Title: U4/U6 small nuclear ribonucleoprotein Prp31 homolog (PRP31) in Arabidopsis thaliana

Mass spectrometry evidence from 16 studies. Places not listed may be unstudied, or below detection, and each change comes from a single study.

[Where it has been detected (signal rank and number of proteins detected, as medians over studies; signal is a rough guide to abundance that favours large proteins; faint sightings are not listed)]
- mature pollen	#1500 of 3700 (1 study)
- whole plant	#3200 of 8500 (2 studies, 2700 to 3700)
- seed	#3100 of 7800 (1 study)
- cell suspension culture	#2600 of 4800 (1 study)
- seedling	#2900 of 5800 (5 studies, 2200 to 3900)
- root	#4400 of 7800 (2 studies, 4000 to 4700)

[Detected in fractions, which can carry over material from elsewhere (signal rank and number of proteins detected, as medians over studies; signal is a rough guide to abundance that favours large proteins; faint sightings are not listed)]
- cell suspension culture, soluble fraction	#1600 of 6000 (1 study)

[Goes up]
- 10 mM KNO3 vs 1 mM KNO3, in Col-0 wild type [roots of 11-day-old Arabidopsis thaliana seedlings]: 1.5-fold (n=4)
- Cvi-0 vs Col-0, imbibed seeds, polysomal fraction [seeds of Arabidopsis thaliana accession Cvi-0 vs seeds of Arabidopsis thaliana accession Col-0]: 2.8-fold (n=3)
- nitrogen starvation vs control with nitrogen, in atg5 knockout [Arabidopsis thaliana plants]: 4.4-fold (n=4)

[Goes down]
- 150 mM NaCl for 2 days vs untreated, in Col-0 [seedlings of Arabidopsis thaliana Col-0]: 1.6-fold (n=3)
- nitrogen starvation vs control with nitrogen, in atg7 knockout [Arabidopsis thaliana plants]: 3-fold (n=4)

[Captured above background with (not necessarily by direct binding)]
- TRB1-GFP pull-down vs EDS1-GFP background control [anti-GFP pull-downs from nuclei-enriched extracts of leaves of transgenic Arabidopsis thaliana plants]: 3.1-fold (n=3)
- TRB3-GFP pull-down vs EDS1-GFP background control [anti-GFP pull-downs from nuclei-enriched extracts of leaves of transgenic Arabidopsis thaliana plants]: 2.9-fold (n=3)
- nuclear TurboID-YFP-NLS vs wild type, both with 50 µM biotin for 3 h [streptavidin pull-downs from 5-day-old Arabidopsis thaliana seedlings]: quantified only in nuclear TbID 3 h (n=3)